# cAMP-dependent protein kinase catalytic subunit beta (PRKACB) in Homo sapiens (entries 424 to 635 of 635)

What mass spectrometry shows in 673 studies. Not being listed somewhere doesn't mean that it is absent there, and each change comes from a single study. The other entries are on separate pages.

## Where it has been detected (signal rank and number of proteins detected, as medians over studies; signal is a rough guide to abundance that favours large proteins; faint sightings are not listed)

- iPSC-derived astrocytes (Homo sapiens with JC polyomavirus): no. 4500 of 7600 (1 study)
- TT cells: no. 4700 of 8100 (1 study)
- Huh7 cells: no. 4400 of 7000 (6 studies, 960 to 6200)
- liver metastasis: no. 4400 of 7000 (1 study)
- kidney: no. 4200 of 6400 (1 study)
- colon organoids: no. 4600 of 7500 (1 study)
- THP-1 macrophages: no. 4200 of 6300 (2 studies, 3800 to 4500)
- synovial membrane: no. 4500 of 7000 (1 study)
- prostate cancer cells: no. 5300 of 9600 (1 study)
- pericytes: no. 4400 of 6500 (1 study)
- Huh7 cells (Homo sapiens with MERS coronavirus): no. 4500 of 6900 (1 study)
- OV81.2 cells: no. 4600 of 7200 (1 study)
- IMR-90 cells: no. 4700 of 7500 (1 study)
- OVCAR-8 cells: no. 4500 of 6600 (1 study)
- CD8+ CAR-T cells: no. 4400 of 6400 (1 study)
- jejunal mucosa: no. 4500 of 6400 (1 study)
- head and neck squamous cell carcinoma tumor: no. 5400 of 9200 (1 study)
- LM2 cells: no. 4700 of 7100 (1 study)
- A2780 cells: no. 4900 of 7600 (2 studies, 4700 to 5100)
- OV231 cells: no. 4800 of 7200 (1 study)
- Flp-In 293 cells: no. 4900 of 7700 (1 study)
- THP-1 macrophages (Homo sapiens with Vaccinia virus): no. 4900 of 7200 (1 study)
- Huh7 cells (Homo sapiens with Severe acute respiratory syndrome coronavirus 2): no. 5000 of 7600 (1 study)
- giant cell tumor of bone cells: no. 4900 of 7000 (1 study)
- gastric cancer cell lines: no. 5200 of 7500 (1 study)
- lentoid bodies: no. 5600 of 8700 (1 study)
- mammary xenograft tumor (Homo sapiens with Mus musculus): no. 5600 of 8300 (1 study)
- NCI-H929 cells: no. 5900 of 8500 (1 study)
- LS180 cells: no. 7000 of 11000 (1 study)
- 1321N1 cells: no. 7500 of 11000 (1 study)

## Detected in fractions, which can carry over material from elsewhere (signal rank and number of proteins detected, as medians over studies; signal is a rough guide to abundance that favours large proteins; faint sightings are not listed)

- RT4 cells, amyloid fraction: no. 130 of 1300 (1 study)
- retina, extracellular vesicles: no. 200 of 1300 (1 study)
- frontal cortex, sarkosyl-insoluble fraction: no. 270 of 2100 (1 study)
- amniotic fluid, extracellular vesicles: no. 360 of 3400 (1 study)
- fetal cortex cerebroids, insoluble extracellular matrix fraction: no. 340 of 2500 (1 study)
- KE-37 cells, centrosomes: no. 400 of 3000 (1 study)
- brain, sarkosyl-insoluble fraction: no. 420 of 2500 (1 study)
- breast adipose tissue, extracellular vesicles: no. 400 of 2300 (1 study)
- cerebral cortex, sarkosyl-insoluble fraction: no. 390 of 1800 (1 study)
- cerebral cortex, insoluble fraction: no. 330 of 1200 (1 study)
- cerebral cortex, synaptoneurosomes: no. 730 of 5400 (1 study)
- neuroblastoma xenograft, plasma membrane: no. 700 of 4400 (1 study)
- fetal cortex cerebroids, cellular CHAPS-soluble fraction: no. 570 of 2700 (1 study)
- brain white matter, myelin: no. 810 of 4600 (1 study)
- brain, extracellular vesicles: no. 600 of 2400 (2 studies, 410 to 800)
- IMR-5 cells, plasma membrane: no. 830 of 4500 (1 study)
- HBEC34-KT cells, culture medium: no. 920 of 5000 (1 study)
- C91/PL cells, virions (Homo sapiens with Human T-lymphotropic virus 1): no. 590 of 2100 (1 study)
- spinal cord, synaptoneurosomes: no. 1000 of 5500 (1 study)
- vascular smooth muscle cells, extracellular vesicles: no. 880 of 3900 (1 study)
- brain microvascular endothelial cells, extracellular vesicles: no. 760 of 2900 (1 study)
- LNCaP cells, extracellular vesicles: no. 930 of 3800 (1 study)
- cerebral cortex, microvessels: no. 1200 of 6100 (1 study)
- NB-EBC1 cells, plasma membrane: no. 1200 of 5000 (1 study)
- PC-3 cells, extracellular vesicles: no. 1000 of 3600 (1 study)
- fibroblasts, cytosol: no. 1400 of 6100 (1 study)
- fibroblasts, cytosol (Homo sapiens with Murine respirovirus): no. 1300 of 5900 (1 study)
- HEK293T cells, microsomes: no. 1700 of 6400 (1 study)
- A549 cells, late endosomes (Homo sapiens with Influenza A virus): no. 2000 of 7200 (1 study)
- A549 cells, early endosomes (Homo sapiens with Influenza A virus): no. 2200 of 7400 (1 study)

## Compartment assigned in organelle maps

- cytosol, including cytoskeleton: HCC827 cells, NCI-H322 cells, U251 cells
- cytosol: iPSC-CMs, A549 cells

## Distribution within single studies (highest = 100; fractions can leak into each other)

- central nervous system cancer cell lines 100, prostate cancer cell lines 84, skin cancer cell lines 74, thyroid cancer cells 73, down to upper aerodigestive tract cancer cell lines 39
- HCC70 cells 100, BT-549 cells 51, HCC1954 cells 49, HCC1937 cells 43, down to HCC1569 cells 37
- HCC1419 cells 100, MDA-MB-157 cells 92, HCC38 cells 78, BT-20 cells 72, down to MCF7 cells 36
- MDA-MB-468 cells 100, MDA-MB-231 cells 52, MDA-MB-453 cells 51, BT-549 cells 50, down to HCC2157 cells 37
- foreskin fibroblasts 100, embryoid bodies 49, induced pluripotent stem cells 38
- ECRF24 cells 100, A-498 cells 70, Caki-2 cells 44, ACHN cells 33, down to Caki-1 cells 27
- UT-7 cells 100, HEL92.1.7 cells 91, SET-2 cells 87, Mono-Mac-6 cells 68, down to SKM-1 cells 28
- SK-MEL-3 cells 100, RPMI-7951 cells 68, SH-4 cells 42, G-361 cells 42, down to SK-MEL-1 cells 22
- CCRF-CEM cells 100, COG-LL-394h cells 96, PF-382 cells 92, DND-41 cells 89, down to NALM-6 cells 9
- foreskin fibroblasts 100, 2102Ep cells 25
- spinal cord 100, subplate 99, cerebral cortex 96, cerebellar white matter 94, down to lateral ganglionic eminence 35
- HCT116 cells 100, RPE1 cells 89, HEK293T cells 76, U2OS cells 46
- SNU-387 cells 100, PLC/PRF/5 cells 48, HuH-1 cells 39, SNU-182 cells 35, down to Hep3B cells 10
- GAMG cells 100, LNCaP cells 99, Jurkat cells 71, A549 cells 26, down to MCF7 cells 1
- SNU-387 cells 100, PLC/PRF/5 cells 48, HuH-1 cells 40, SNU-182 cells 35, down to PH5CM-LTb1 cells 8
- MOLM-16 cells 100, NOMO-1 cells 40, K562 cells 33

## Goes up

- human 22Rv1 prostate cancer cells vs human RWPE-1 benign prostate epithelial cells; 22Rv1 prostate cancer cells vs benign RWPE-1 cells, both in MEM: quantified only in 22Rv1 (n=3)
- human ASC/TERT1 adipose-derived mesenchymal stem cells carrying an empty vector; osteogenic induction for 14 days vs growth medium (day 0), mock control cells: 1.6-fold (n=3)
- human ASC/TERT1 adipose-derived mesenchymal stem cells carrying a control shRNA vector; osteogenic induction for 14 days vs growth medium (day 0), control shRNA cells: 1.7-fold (n=3)
- human Calu-3 cells; SARS-CoV-2 infection (24 h) vs mock: 1.4-fold (n=3)
- human cerebral organoids derived from stem cells; day 43 vs day 0 of differentiation: 1.7-fold (n=4)
- human cerebral organoids derived from stem cells; day 70 vs day 0 of differentiation: 2.8-fold (n=4)
- human cerebral organoids derived from stem cells; day 120 vs day 0 of differentiation: 3.2-fold (n=4)
- primary human coronary artery endothelial cells cultured for 7 days; 1% O2 vs 20% O2 for 7 days: 1.8-fold (n=5)
- 10-week cortical organoids differentiated from human induced pluripotent stem cells vs human induced pluripotent stem cells (UCLiOO017-A-1 line); cortical organoids (IDMA medium) vs undifferentiated iPSCs: 15-fold (n=3)
- 10-week cortical organoids differentiated from human induced pluripotent stem cells vs human induced pluripotent stem cells (UCLiOO017-A-1 line); cortical organoids (BrainPhys medium) vs undifferentiated iPSCs: 14-fold (n=3)
- human neural stem cells differentiated in culture for 14 days vs human neural stem cells in culture; 14 days of differentiation (PBS) vs undifferentiated: 1.7-fold (n=3)
- human neocortex-derived neuroepithelial stem cell cultures; 90 days of differentiation vs undifferentiated stem cells: 2.9-fold (n=3)
- human EW-7 Ewing sarcoma cells with doxycycline-inducible EWSR1-FLI1 shRNA; doxycycline-induced EWSR1-FLI1 knockdown vs untreated: 1.7-fold (n=3)
- human HCC827 lung adenocarcinoma cells; gefitinib-resistant HCC827/GR vs parental HCC827: 1.8-fold (n=3)
- human HEK293T cells; chronic heat stress 39 °C for 1 day vs 37 °C, Hsp90α knockout: 2.1-fold (n=3)
- human HMC3 microglial cells; Torin2 (24 h) vs DMSO: 1.6-fold (n=3)
- human HT-1080 cells; PSTK knockout vs wild type: 1.6-fold (n=5)
- human HT-1080 cells; PSTK knockout vs wild type, both treated with BSO: 1.9-fold (n=5)
- human Huh7.5 hepatoma cells transduced with lentivirus; Zika virus infection vs mock, in empty-vector control cells: 1.6-fold (n=4)
- human hiPSC-derived Ngn2-induced neurons vs human hiPSCs; Ngn2-induced neurons (18 days) vs hiPSCs: 6.2-fold (n=2)
- day-12 induced neurons derived from human H9 embryonic stem cells; ATG12 knockout vs wild type: 2-fold (n=4)
- human iPSC-derived NGN2-induced glial-free excitatory neurons (igNeurons) differentiated from iPSCs; day 40 neurons vs undifferentiated iPSCs: 11-fold (n=3)
- human H9 embryonic stem cell-derived induced neurons at day 20 of differentiation; ATG12 knockout vs wild type: 1.9-fold (n=4)
- human iPSC-derived cells carrying doxycycline-inducible NGN2, cultured feeder-free; day 7 of neuronal induction vs undifferentiated iPSCs: 2.7-fold (n=3)
- human iPSC-derived cells carrying doxycycline-inducible NGN2, cultured feeder-free; day 14 of neuronal induction vs undifferentiated iPSCs: 4.4-fold (n=3)
- human iPSC-derived cardiomyocytes; day 60 vs day 5 of maturation, wild type: 13-fold (n=3)
- human iPSC-derived cardiomyocytes; day 60 vs day 5 of maturation, cTnC D65A mutant: 6.7-fold (n=3)
- human iPSC-derived endothelial cells vs human induced pluripotent stem cells; iPSC-derived endothelial cells (day 21) vs undifferentiated iPSCs: 2-fold (n=3)
- human induced pluripotent stem cells differentiated into keratinocytes in culture; day 17 of differentiation vs day 0: 1.5-fold (n=5)
- human KOLF2.1J iPSCs differentiated into neurons in culture; day 10 of neuronal differentiation vs undifferentiated iPSCs: 2.4-fold (n=5)
- human KOLF2.1J iPSCs differentiated into neurons in culture; day 14 of neuronal differentiation vs undifferentiated iPSCs: 4.1-fold (n=5)
- human KOLF2.1J iPSCs differentiated into neurons in culture; day 21 of neuronal differentiation vs undifferentiated iPSCs: 6.5-fold (n=5)
- human KOLF2.1J iPSCs differentiated into neurons in culture; day 28 of neuronal differentiation vs undifferentiated iPSCs: 6.7-fold (n=5)
- human Ff-I01 iPSCs differentiated into hepatocyte-like cells in 2D culture; day 9 of differentiation vs day 0 iPSCs: 1.8-fold (n=3)
- human Ff-I01 iPSCs differentiated into hepatocyte-like cells in 2D culture; day 21 of differentiation vs day 0 iPSCs: 1.7-fold (n=3)
- immortalized human KM155C25 skeletal muscle satellite cells; differentiation day 3 (72 h) vs proliferating myoblasts (day -1): 1.4-fold (n=3)
- immortalized human KM155C25 skeletal muscle satellite cells; differentiation day 4 (96 h) vs proliferating myoblasts (day -1): 1.4-fold (n=3)
- human LNCaP prostate cancer cells vs human RWPE-1 benign prostate epithelial cells; LNCaP prostate cancer cells vs benign RWPE-1 cells, both in MEM: quantified only in LNCaP (n=3)
- human LUHMES cells differentiated towards neurons in culture; day 15 of differentiation vs day 0, wild type: 5.7-fold (n=3)
- human MCF10A cells; TGF-β1 (10 days) vs untreated: 2.3-fold (n=2)
- human MCF7 breast cancer cells; long-term estrogen-deprived (LTED) cells in their own estrogen-free medium vs parental cells in normal medium: 2.6-fold (n=3)
- human MCF7 breast cancer cells; long-term estrogen deprivation vs parental regular medium: 2.8-fold (n=3)
- human MDA-MB-231 breast cancer cells; palbociclib (7 days) vs DMSO, in serum-containing medium: 1.3-fold (n=2)
- serum-free culture medium of human MDA-MB-231 breast cancer cells; palbociclib (7 days) vs DMSO: 1.4-fold (n=3)
- human MOLM-14 acute myeloid leukemia cells; 100 nM crenolanib vs DMSO control: 2.9-fold (n=3)
- human MOLM-14 acute myeloid leukemia cells; crenolanib plus HPI-1 combination vs DMSO control: 1.8-fold (n=3)
- primary human myotubes differentiated in culture from skeletal muscle myoblasts in serum-free medium; IGF1 supplementation vs none, day 10 of differentiation: 1.8-fold (n=4)
- primary human myotubes differentiated in culture from skeletal muscle myoblasts in serum-free medium; day 10 vs day 1 of differentiation, with IGF1: 1.5-fold (n=4)
- human PC3 prostate cancer cells vs human RWPE-1 benign prostate epithelial cells; PC3 prostate cancer cells vs benign RWPE-1 cells, both in MEM: quantified only in PC3 (n=3)
- human RC-K8 lymphoma cell clones; ZNF217 knockout vs wild type: 1.6-fold (n=4)
- human RD-ES Ewing sarcoma cells with doxycycline-inducible EWSR1-FLI1 shRNA; doxycycline-induced EWSR1-FLI1 knockdown vs untreated: 2-fold (n=3)
- human SH-SY5Y neuroblastoma cells; retinoic acid (7 days) vs vehicle: 1.7-fold (n=3)
- human SH-SY5Y neuroblastoma cells; retinoic acid in 10% FBS for 6 days vs undifferentiated: 2.6-fold (n=3)
- human SH-SY5Y neuroblastoma cells; retinoic acid then retinoic acid plus TPA in 10% FBS for 6 days vs undifferentiated: 1.9-fold (n=3)
- human SH-SY5Y neuroblastoma cells; retinoic acid in 3% FBS for 6 days vs undifferentiated: 2.9-fold (n=3)
- human SH-SY5Y neuroblastoma cells; retinoic acid then retinoic acid plus TPA in 3% FBS for 6 days vs undifferentiated: 1.9-fold (n=3)
- human SW620 colorectal adenocarcinoma cells vs human SW480 colorectal adenocarcinoma cells; SW620 vs SW480 cells: 1.8-fold (n=3)
- intact dorsal forebrain-enriched telencephalic organoids grown from human H9 embryonic stem cells; day 60 vs day 40: 1.5-fold (n=3)
- intact dorsal forebrain-enriched telencephalic organoids grown from human H9 embryonic stem cells; day 90 vs day 60: 1.8-fold (n=3)
- human naive pluripotent stem cells differentiated in 2D culture toward trophectoderm; 2% DMSO vs N2B27 medium without DMSO: 2.1-fold
- human U1 promonocytic cells latently infected with HIV-1; prostratin vs untreated: 1.3-fold (n=3)
- human U-2 OS osteosarcoma cells; CPSF6 knockdown vs non-silencing control, both at 37 °C: 2.1-fold (n=4)

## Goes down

- primary human brain astrocytes cultured from healthy cortical tissue; SARS-CoV-2 infection vs mock: 1.4-fold (n=3)
- primary human brain astrocytes cultured from healthy cortical tissue; HIV-1 and SARS-CoV-2 co-infection vs mock: 1.5-fold (n=3)
- primary B cells isolated from human peripheral blood and cultured; EBV infection (2 days) vs uninfected: 1.6-fold (n=3)
- primary B cells isolated from human peripheral blood and cultured; EBV infection (4 days) vs uninfected: 2.2-fold (n=3)
- primary B cells isolated from human peripheral blood and cultured; EBV infection (7 days) vs uninfected: 2-fold (n=3)
- primary B cells isolated from human peripheral blood and cultured; EBV infection (14 days) vs uninfected: 2.3-fold (n=3)
- primary B cells isolated from human peripheral blood and cultured; EBV infection (28 days) vs uninfected: 2.2-fold (n=3)
- primary human brain microvascular endothelial cells; paraquat (100 µM, 24 h) vs untreated: 1.6-fold (n=3)
- surgically resected breast tissue from patients with triple-negative breast cancer; triple-negative breast tumor vs matched adjacent non-tumor tissue: 2.2-fold (n=9)
- human Calu-3 lung adenocarcinoma cells; ancestral SARS-CoV-2 (7 days) vs UV-inactivated ancestral virus: 1.5-fold (n=3)
- human Calu-3 lung adenocarcinoma cells; ancestral SARS-CoV-2 (7 days) vs not infected: 1.5-fold (n=3)
- formalin-fixed paraffin-embedded tissue from colorectal cancer patients; primary colorectal cancer tumour vs normal colon tissue: 1.7-fold (n=16)
- colon tissue from colorectal cancer patients; colorectal cancer tumor vs adjacent normal tissue: 1.7-fold (n=45)
- frontal cortex tissue homogenates from human donors; cerebral amyloid angiopathy vs non-demented controls (Braak 0-3): 1.7-fold (n=5)
- human HT-1080 cells; NCGC-6782 (1 µM, 24 h) vs DMSO: 2.1-fold (n=4)
- human induced pluripotent stem cells 201B7 vs human dermal fibroblasts HDF1388 in culture; iPSC 201B7 vs parental dermal fibroblasts: 2.1-fold (n=3)
- human Ff-I01 iPSCs differentiated into hepatocyte-like cells in 2D culture; day 4 of differentiation vs day 0 iPSCs: 1.6-fold (n=2)
- human KGN granulosa tumor cells; 50 µM forskolin (24 h) vs ethanol solvent control: 1.9-fold (n=3)
- liver tissue of patients with metastatic colorectal cancer vs colon tissue of patients with metastatic colorectal cancer; liver metastasis vs normal adjacent colon mucosa: 3.3-fold (n=4)
- in vitro polarized macrophages derived from blood monocytes of healthy donors; M1 polarization (LPS + IFN-gamma) vs M2 polarization (IL-4 + IL-13): 3.7-fold (n=3)
- hSYN1::dTomato-positive cells FACS-sorted from telencephalic organoids grown from human H9 dual reporter stem cells; day 120 vs day 40 in hSYN1::dTomato+ neurons: 1.6-fold (n=3)
- human OE33 oesophageal adenocarcinoma cells; radioresistant OE33R vs parental radiosensitive OE33P: 2.5-fold (n=4)
- formalin-fixed paraffin-embedded pancreas tissue from people; pancreatoblastoma vs normal: 1.5-fold (n=9)
- human PaTu-8902 pancreatic cancer cells; 5 uM brequinar (7 days) vs DMSO: 2.2-fold (n=3)
- human induced pluripotent stem cell-derived retinal pigment epithelium monolayers; 48 h after enzymatic dissociation vs undissociated monolayer: 1.3-fold (n=3)
- in vitro stimulated primary human T cells; chronic vs acute stimulation at day 6: 5.3-fold (n=3)
- in vitro stimulated primary human T cells; chronic vs acute stimulation at day 8: 6.3-fold (n=3)
- human THP-1 cells; Semliki Forest virus infection vs mock: 1.7-fold (n=4)
- PMA-differentiated human THP-1 macrophages; MVA infection with cytosine arabinoside (12 h) vs mock-infected (12 h): 1.3-fold (n=2)
- human U251 glioblastoma cells carrying doxycycline-inducible shRNA; DYRK1A knockdown (doxycycline 72 h) vs same cells without doxycycline: 1.8-fold (n=3)

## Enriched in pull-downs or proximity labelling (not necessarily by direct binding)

- anti-FLAG pull-downs from human BT-12 atypical teratoid rhabdoid tumor cells; 3xFLAG-AMBRA1 pull-down vs 3xFLAG alone, both with pevonedistat: quantified only in BT12 AMBRA1 inhibitor (n=5)
- anti-FLAG pull-downs from human BT-16 atypical teratoid rhabdoid tumor cells; 3xFLAG-AMBRA1 pull-down vs 3xFLAG alone, both with pevonedistat: 2.1-fold (n=5)
- Sid-bait resin pull-downs from human cultured cells; Sid bait pull-down vs resin without bait, untreated cells: quantified only in untreated, Sid (n=3)
- Sid-bait resin pull-downs from human cultured cells; Sid bait pull-down vs resin without bait, monensin-treated cells: quantified only in monensin, Sid (n=3)
- anti-HA pull-downs from human cultured cells arrested in mitosis with nocodazole and treated with BI-2536; PLK1-3HA pull-down vs control pull-down: 4.4-fold (n=6)
- anti-FLAG pull-downs from human HCT116 colon cancer cells; FLAG-BAD pull-down vs empty vector pull-down: 3.1-fold (n=6)
- APEX proximity-labelling streptavidin pull-downs from human HEK293 cells expressing mu-opioid receptor; EYA4-APEX vs cytosolic APEX: 6.1-fold (n=3)
- anti-FLAG pull-downs from human HEK293 cells; wild-type PKA C alpha pull-down vs negative control: quantified only in PKA Ca WT (n=2)
- anti-FLAG pull-downs from mitochondria of human HEK293T cells; TOMM22-FLAG pull-down vs empty vector pull-down, both after tBu-PhoX crosslinking: quantified only in TOMM22-FLAG crosslinked (n=5)
- anti-FLAG pull-downs from human HKE3 colon cancer cells; FLAG-BAD pull-down vs empty vector pull-down: 4-fold (n=6)
- centrosome-bait immunoprecipitates from iPSC-derived human neurons (day 40); CDK5RAP2 pull-down vs no-antibody control: quantified only in CDK5RAP2 (n=4)
- anti-Flag pull-downs from human SW620 colorectal cancer cells; SLAP-Flag pull-down vs control pull-down: 4.5-fold (n=3)
- APEX2 proximity-labelling streptavidin pull-downs from human U2OS Flp-In T-REx cells expressing mitochondria-anchored FRB-FIS1; APEX2-ULK1-K46I vs APEX2 alone, both tethered to mitochondria: 3.5-fold (n=3)

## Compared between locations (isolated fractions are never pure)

- Homo sapiens; embryonal carcinoma cells vs foreskin fibroblasts: 3.7-fold lower (n=3)
- extracellular vesicles isolated by density gradient from postmortem brain tissue of individuals with Alzheimer's disease; density fraction 8 vs fraction 1: 2.5-fold higher (n=5)
- Homo sapiens CD4+ T cells; nucleus vs cytosol, resting cells: 2.2-fold lower (n=3)
- Homo sapiens CD4+ T cells; membrane/organelle fraction vs cytosol, resting cells: 1.5-fold lower (n=3)
- cortical brain tissue of healthy adult humans; isolated cerebral vessels vs bulk cortical tissue: 2.3-fold lower (n=4)
- microdissected layers of human developing neocortex; cortical plate vs ventricular zone: 5.8-fold higher (n=4, technical repeats)
- Homo sapiens; cultured fibroblasts vs cultured keratinocytes: quantified only in fibroblasts (n=5)
- Homo sapiens; embryonic stem cells vs foreskin fibroblasts: quantified only in Fibroblasts (n=3)
- Homo sapiens; fibroblasts vs iPSCs: 2.5-fold higher (n=3)
- Homo sapiens foreskin fibroblasts; nuclear vs cytoplasmic fraction, mock-infected: 4-fold lower (n=3)
- Homo sapiens; immortalized HCMEC/D3 cells vs primary HBMVEC: 1.5-fold lower (n=3)
- Homo sapiens HEK293F cells; nuclear fraction vs cytoplasmic fraction: 2.2-fold lower (n=4)
- Homo sapiens; HUVECs vs iPSCs: 1.9-fold higher (n=3)
- Homo sapiens; hiPS cells vs HEK293 cells, both carrying inducible KRAB-dCas9: 6.4-fold lower (n=3)
- Homo sapiens; hSYN1::dTomato+ neurons vs SOX2::EGFP+ progenitors at day 40: 2.3-fold higher (n=3)
- Homo sapiens; hSYN1::dTomato+ neurons vs SOX2::EGFP+ progenitors at day 60: 2.2-fold higher (n=3)
- Homo sapiens; hSYN1::dTomato+ neurons vs SOX2::EGFP+ progenitors at day 90: 1.8-fold higher (n=3)
- Homo sapiens; hSYN1::dTomato+ neurons vs SOX2::EGFP+ progenitors at day 120: 1.5-fold higher (n=3)

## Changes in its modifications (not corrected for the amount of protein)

- K343 acetylation (P22694): human HAP1 cells; MS-275 (3 µM, 6 h) vs untreated: 1.5-fold lower (n=3)
- S339 phosphorylation (P22694): washed blood platelets from healthy adult volunteers; CRP-XL (10 µg/ml, 5 min) vs resting: 1.3-fold lower (n=5)
- S339 phosphorylation (P22694): differentiated human SGBS adipocytes at day 12; 2 µM rosiglitazone vs solvent control: 2.5-fold higher (n=4)
- S339 phosphorylation (P22694): human pluripotent stem cells differentiating into cerebral organoids; 8 days vs 0 min of differentiation: 1.4-fold higher (n=4)
- S54 phosphorylation (P22694): human SU-DHL-4 cells; additional 10% serum (10 min) vs untreated: 7.2-fold higher (n=4)
- T198 phosphorylation (P22694): human PANC-1 pancreatic carcinoma cells; vvDD-IL2 vaccinia virus infection vs mock: 1.7-fold lower (n=4)
- T341 phosphorylation (P22694): differentiated human SGBS adipocytes at day 12; 2 µM rosiglitazone vs solvent control: 2.3-fold higher (n=4)
- Y205 phosphorylation (P22694): human cardiac myocytes (HCM) in culture; 10% serum (10 min) vs untreated: 2.7-fold lower (n=4)
- Y331 phosphorylation (P22694): washed blood platelets from healthy adult volunteers; CRP-XL (10 µg/ml, 5 min) vs resting: 1.3-fold lower (n=5)
- Y69 phosphotyrosine (P22694): washed blood platelets from healthy adult volunteers; CRP-XL (10 µg/ml, 5 min) vs resting: 1.5-fold lower (n=5)
- Y69 phosphorylation (P22694): human pancreatic tissue; pancreatic tumor vs non-tumor tissue: 2.5-fold lower (n=15)